**Caenorhabditis elegans spin-1 (SPINster (Drosophila lysosomal permease) homolog)**

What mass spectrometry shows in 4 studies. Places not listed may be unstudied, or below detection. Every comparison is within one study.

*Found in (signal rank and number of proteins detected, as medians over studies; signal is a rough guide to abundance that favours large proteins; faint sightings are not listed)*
- whole organism: rank 2900 of 5300 (1 study)
- young adult: rank 3500 of 5400 (1 study)

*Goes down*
- UV-B (60 mJ/cm2, 6 h) vs mock treatment [whole L1 larvae of Caenorhabditis elegans lin-52(n771) mutants]: 2.4x (n=5)
- cisplatin (300 ug/ml, 6 h) vs untreated, in sek-1 mutants [1-day-old adult Caenorhabditis elegans sek-1 mutant worms]: 1.4x (n=4)

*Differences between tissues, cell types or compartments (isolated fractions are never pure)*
- gonad vs intestine, tissue pooled from five worms [Caenorhabditis elegans]: quantified only in intestine, 5 worms (n=4)